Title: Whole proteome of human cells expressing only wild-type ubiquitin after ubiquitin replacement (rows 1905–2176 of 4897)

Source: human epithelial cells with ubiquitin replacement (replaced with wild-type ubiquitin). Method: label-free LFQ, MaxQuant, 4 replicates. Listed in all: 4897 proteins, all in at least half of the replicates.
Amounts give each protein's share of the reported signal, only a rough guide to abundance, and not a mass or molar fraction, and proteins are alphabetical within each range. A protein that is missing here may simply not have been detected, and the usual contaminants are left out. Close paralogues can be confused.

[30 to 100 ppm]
ADGRE5 (Adhesion G protein-coupled receptor E5); ADRM1 (Proteasomal ubiquitin receptor ADRM1); AFDN (Afadin); AGO2 (Protein argonaute-2); AKAP8 (A-kinase anchor protein 8); ALDH3A2 (Aldehyde dehydrogenase family 3 member A2); ALDH6A1 (Methylmalonate-semialdehyde/malonate-semialdehyde dehydrogenase [acylating], mitochondrial); ALDH9A1 (4-trimethylaminobutyraldehyde dehydrogenase); ALG1 (Chitobiosyldiphosphodolichol beta-mannosyltransferase); ANAPC7 (Anaphase-promoting complex subunit 7); AP1B1 (AP-1 complex subunit beta-1); AP2M1 (AP-2 complex subunit mu); AP3B1 (AP-3 complex subunit beta-1); ARF5 (ADP-ribosylation factor 5); ATP6V1E1/ATP6V1E2 (V-type proton ATPase subunit E 1); BAIAP2L1 (BAR/IMD domain-containing adapter protein 2-like 1); BAX (Apoptosis regulator BAX); BCAT1 (Branched-chain-amino-acid aminotransferase, cytosolic); BLVRA (Biliverdin reductase A); BPNT2 (Golgi-resident adenosine 3',5'-bisphosphate 3'-phosphatase); BRD2 (Bromodomain-containing protein 2).
C8orf82 (UPF0598 protein C8orf82); CARM1 (Histone-arginine methyltransferase CARM1); CDC27 (Cell division cycle protein 27 homolog); CDC73 (Parafibromin); CDH2 (Cadherin-2); CDK12 (Cyclin-dependent kinase 12); CERS2 (Ceramide synthase 2); CHCHD2/CHCHD2P9 (Coiled-coil-helix-coiled-coil-helix domain-containing protein 2); CHD1 (Chromodomain-helicase-DNA-binding protein 1); CHLSN (Protein cholesin); CHTF18 (Chromosome transmission fidelity protein 18 homolog); CIAO2B (Cytosolic iron-sulfur assembly component 2B); CIRBP (Cold-inducible RNA-binding protein); CISD1 (CDGSH iron-sulfur domain-containing protein 1); CISD2 (CDGSH iron-sulfur domain-containing protein 2); CIT (Citron Rho-interacting kinase); CMAS (N-acylneuraminate cytidylyltransferase); COASY (Bifunctional coenzyme A synthase); COPS7A (COP9 signalosome complex subunit 7a); COPZ1 (Coatomer subunit zeta-1); CORO7/PAM16 (Coronin-7).
CPA4 (Carboxypeptidase A4); CSPG4 (Chondroitin sulfate proteoglycan 4); CUL3 (Cullin-3); CWC15 (Spliceosome-associated protein CWC15 homolog); CYB5R1 (NADH-cytochrome b5 reductase 1); DBNL (Drebrin-like protein); DDX28 (Probable ATP-dependent RNA helicase DDX28); DDX51 (ATP-dependent RNA helicase DDX51); DENR (Density-regulated protein); DLGAP5 (Disks large-associated protein 5); DNAJA4 (DnaJ homolog subfamily A member 4); DNAJC11 (DnaJ homolog subfamily C member 11); DNAJC9 (DnaJ homolog subfamily C member 9); DOCK7 (Dedicator of cytokinesis protein 7); DSP (Desmoplakin); DST (Dystonin); DTX3L (E3 ubiquitin-protein ligase DTX3L); ECPAS (Proteasome adapter and scaffold protein ECM29); EIF2B3 (Translation initiation factor eIF2B subunit gamma); EIF2B4 (Translation initiation factor eIF2B subunit delta); EMC2 (ER membrane protein complex subunit 2).
EML4 (Echinoderm microtubule-associated protein-like 4); EPHX1 (Epoxide hydrolase 1); EPN3 (Epsin-3); ERC1 (ELKS/Rab6-interacting/CAST family member 1); ERGIC3 (Endoplasmic reticulum-Golgi intermediate compartment protein 3); FAM50A (Protein FAM50A); FHL2 (Four and a half LIM domains protein 2); FLOT1 (Flotillin-1); FMNL1 (Formin-like protein 1); GABARAPL2 (Gamma-aminobutyric acid receptor-associated protein-like 2); GALNT7 (N-acetylgalactosaminyltransferase 7); GFUS (GDP-L-fucose synthase); GID8 (Glucose-induced degradation protein 8 homolog); GINS4 (DNA replication complex GINS protein SLD5); GMFB (Glia maturation factor beta); GMPPA (Mannose-1-phosphate guanylyltransferase regulatory subunit alpha); GOLGB1 (Golgin subfamily B member 1); GPATCH4 (G patch domain-containing protein 4); GPHN (Gephyrin); GRN (Progranulin); GTF2F1 (General transcription factor IIF subunit 1).
GXYLT1 (Glucoside xylosyltransferase 1); HADH (Hydroxyacyl-coenzyme A dehydrogenase, mitochondrial); HDAC1 (Histone deacetylase 1); HEXB (Beta-hexosaminidase subunit beta); HMGN1 (Non-histone chromosomal protein HMG-14); HMMR (Hyaluronan mediated motility receptor); HNRNPLL (Heterogeneous nuclear ribonucleoprotein L-like); HSD17B11 (Estradiol 17-beta-dehydrogenase 11); HSDL2 (Hydroxysteroid dehydrogenase-like protein 2); HTATIP2 (Protein HTATIP2); INF2 (Inverted formin-2); INTS3 (Integrator complex subunit 3); INTS6 (Integrator complex subunit 6); IPO11 (Importin-11); IQSEC1 (IQ motif and SEC7 domain-containing protein 1); IRF2BP2 (Interferon regulatory factor 2-binding protein 2); ISG15 (Ubiquitin-like protein ISG15); JPT2 (Jupiter microtubule associated homolog 2); KDM2A (Lysine-specific demethylase 2A); KDM3B (Lysine-specific demethylase 3B); L1CAM (Neural cell adhesion molecule L1).
LARP1B (La-related protein 1B); LPCAT1 (Lysophosphatidylcholine acyltransferase 1); LRRFIP1 (Leucine-rich repeat flightless-interacting protein 1); LTN1 (E3 ubiquitin-protein ligase listerin); MAGEA1 (Melanoma-associated antigen 1); MAP1LC3B/MAP1LC3B2/MAP1LC3A (Microtubule-associated protein 1 light chain 3 beta); MAP2K3 (Dual specificity mitogen-activated protein kinase kinase 3); MARS2 (Methionine--tRNA ligase, mitochondrial); MAX (Protein max); MED1 (Mediator of RNA polymerase II transcription subunit 1); MESD (LRP chaperone MESD); MFN2 (Mitofusin-2); MLF2 (Myeloid leukemia factor 2); MOB1B/MOB1A (MOB kinase activator 1B); MORF4L1 (Mortality factor 4-like protein 1); MOV10 (Helicase MOV-10); MPDU1 (Mannose-P-dolichol utilization defect 1 protein); MPST (3-mercaptopyruvate sulfurtransferase); MRPL16 (Large ribosomal subunit protein uL16m); MRPL3 (Large ribosomal subunit protein uL3m); MRPL30 (Large ribosomal subunit protein uL30m).
MRPL41 (Large ribosomal subunit protein mL41); MRPL43 (Large ribosomal subunit protein mL43); MRPL45 (Large ribosomal subunit protein mL45); MRPS16 (Small ribosomal subunit protein bS16m); MRPS24 (Small ribosomal subunit protein uS3m); MRPS30 (Large ribosomal subunit protein mL65); MTPN (Myotrophin); NDUFA2 (NADH dehydrogenase [ubiquinone] 1 alpha subcomplex subunit 2); NDUFB7 (NADH dehydrogenase [ubiquinone] 1 beta subcomplex subunit 7); NDUFS5 (NADH dehydrogenase [ubiquinone] iron-sulfur protein 5); NEDD8 (Ubiquitin-like protein NEDD8); NEMF (Ribosome quality control complex subunit NEMF); NFS1 (Cysteine desulfurase); NHERF2 (Na(+)/H(+) exchange regulatory cofactor NHE-RF2); NHP2 (H/ACA ribonucleoprotein complex subunit 2); NMD3 (60S ribosomal export protein NMD3); NOL7 (U3 small nucleolar RNA-associated protein NOL7); NOP10 (H/ACA ribonucleoprotein complex subunit 3); NOP9 (Nucleolar protein 9); NOSIP (Nitric oxide synthase-interacting protein); NPTN (Neuroplastin).
NUCB2 (Nucleobindin-2); NUDCD1 (NudC domain-containing protein 1); NUDT5 (ADP-sugar pyrophosphatase); NUFIP2 (FMR1-interacting protein NUFIP2); NUP188 (Nucleoporin NUP188); NUP35 (Nucleoporin NUP35); NUP37 (Nucleoporin Nup37); OSBPL8 (Oxysterol-binding protein-related protein 8); P4HA2 (Prolyl 4-hydroxylase subunit alpha-2); PAPSS2 (Bifunctional 3'-phosphoadenosine 5'-phosphosulfate synthase 2); PARN (Poly(A)-specific ribonuclease PARN); PBDC1 (Protein PBDC1); PEX14 (Peroxisomal membrane protein PEX14); PFDN6 (Prefoldin subunit 6); PFKL (ATP-dependent 6-phosphofructokinase, liver type); PFKM (ATP-dependent 6-phosphofructokinase, muscle type); PGM2 (Phosphopentomutase); PHC2 (Polyhomeotic-like protein 2); PHF5A (PHD finger-like domain-containing protein 5A); PIGS (GPI-anchor transamidase component PIGS); PIGT (GPI-anchor transamidase component PIGT).
PIP4K2C (Phosphatidylinositol 5-phosphate 4-kinase type-2 gamma); PLEKHA5 (Pleckstrin homology domain-containing family A member 5); PLEKHG3 (Pleckstrin homology domain-containing family G member 3); PLOD3 (Multifunctional procollagen lysine hydroxylase and glycosyltransferase LH3); PLPBP (Pyridoxal phosphate homeostasis protein); PLXNA1 (Plexin-A1); POLR2H (DNA-directed RNA polymerases I, II, and III subunit RPABC3); PPAN (Suppressor of SWI4 1 homolog); PPIE (Peptidyl-prolyl cis-trans isomerase E); PPIL4 (Peptidyl-prolyl cis-trans isomerase-like 4); PPP1R10 (Serine/threonine-protein phosphatase 1 regulatory subunit 10); PPP1R13L (RelA-associated inhibitor); PPP1R8 (Nuclear inhibitor of protein phosphatase 1); PPP1R9B (Neurabin-2); PPP4R3A (Serine/threonine-protein phosphatase 4 regulatory subunit 3A); PPP5C (Serine/threonine-protein phosphatase 5); PPWD1 (Peptidylprolyl isomerase domain and WD repeat-containing protein 1); PRIM1 (DNA primase small subunit); PRIM2 (DNA primase large subunit); PRKAA1 (5'-AMP-activated protein kinase catalytic subunit alpha-1); PRKCA (Protein kinase C alpha type).
PRPF38A (Pre-mRNA-splicing factor 38A); PSAT1 (Phosphoserine aminotransferase); PSMB8 (Proteasome subunit beta type-8); PSMD5 (26S proteasome non-ATPase regulatory subunit 5); PTPN2 (Tyrosine-protein phosphatase non-receptor type 2); PVR (Poliovirus receptor); PXN (Paxillin); RAB3GAP1 (Rab3 GTPase-activating protein catalytic subunit); RBM22 (Pre-mRNA-splicing factor RBM22); RBM26 (RNA-binding protein 26); RBM7 (RNA-binding protein 7); RCN3 (Reticulocalbin-3); REXO4 (RNA exonuclease 4); RHOG (Rho-related GTP-binding protein RhoG); RMDN1 (Regulator of microtubule dynamics protein 1); RMDN3 (Regulator of microtubule dynamics protein 3); RNPEP (Aminopeptidase B); ROCK1 (Rho-associated protein kinase 1); RPAP3 (RNA polymerase II-associated protein 3); RPL36A (Large ribosomal subunit protein eL42); RPL37 (Large ribosomal subunit protein eL37).
RTF1 (RNA polymerase-associated protein RTF1 homolog); SACM1L (Phosphatidylinositol-3-phosphatase SAC1); SAMHD1 (Deoxynucleoside triphosphate triphosphohydrolase SAMHD1); SCO1 (Protein SCO1 homolog, mitochondrial); SEH1L (Nucleoporin SEH1); SEL1L (Protein sel-1 homolog 1); SIPA1L1 (Signal-induced proliferation-associated 1-like protein 1); SLC12A2 (Solute carrier family 12 member 2); SLC25A12 (Electrogenic aspartate/glutamate antiporter SLC25A12, mitochondrial); SLC27A4 (Long-chain fatty acid transport protein 4); SLC38A2 (Sodium-coupled neutral amino acid symporter 2); SLC4A1AP (Kanadaptin); SNX3 (Sorting nexin-3); SPCS3 (Signal peptidase complex subunit 3); SQLE (Squalene monooxygenase); SQSTM1 (Sequestosome-1); SRM (Spermidine synthase); STAG2 (Cohesin subunit SA-2); STAT3 (Signal transducer and activator of transcription 3); STEAP3 (Metalloreductase STEAP3); STRN (Striatin).
STX3 (Syntaxin-3); STX4 (Syntaxin-4); STXBP3 (Syntaxin-binding protein 3); SUCLA2 (Succinate--CoA ligase [ADP-forming] subunit beta, mitochondrial); SUGP2 (SURP and G-patch domain-containing protein 2); SYNE1 (Nesprin-1); SYPL1 (Synaptophysin-like protein 1); TERF2IP (Telomeric repeat-binding factor 2-interacting protein 1); THOC1 (THO complex subunit 1); THOC5 (THO complex subunit 5); TIPRL (TIP41-like protein); TM9SF3 (Transmembrane 9 superfamily member 3); TMEM126A (Transmembrane protein 126A); TNIP1 (TNFAIP3-interacting protein 1); TOR1AIP2 (Torsin-1A-interacting protein 2); TRNT1 (CCA tRNA nucleotidyltransferase 1, mitochondrial); TSPYL5 (Testis-specific Y-encoded-like protein 5); TTN (Titin); UBA2 (SUMO-activating enzyme subunit 2); UBAP2 (Ubiquitin-associated protein 2); UBE2M (NEDD8-conjugating enzyme Ubc12).
UBE2O ((E3-independent) E2 ubiquitin-conjugating enzyme); UFM1 (Ubiquitin-fold modifier 1); UNC45A (Protein unc-45 homolog A); UROD (Uroporphyrinogen decarboxylase); USP11 (Ubiquitin carboxyl-terminal hydrolase 11); USP15 (Ubiquitin carboxyl-terminal hydrolase 15); UTP3 (Something about silencing protein 10); VIRMA (Protein virilizer homolog); WARS1 (Tryptophan--tRNA ligase, cytoplasmic); WDR11 (WD repeat-containing protein 11); WDR55 (WD repeat-containing protein 55); WDR74 (WD repeat-containing protein 74); XPC (DNA repair protein complementing XP-C cells); XPOT (Exportin-T); YIPF5 (Protein YIPF5); YKT6 (Synaptobrevin homolog YKT6); ZC3H13 (Zinc finger CCCH domain-containing protein 13); ZNF384 (Zinc finger protein 384); ZNF438 (Zinc finger protein 438); ZRANB2 (Zinc finger Ran-binding domain-containing protein 2).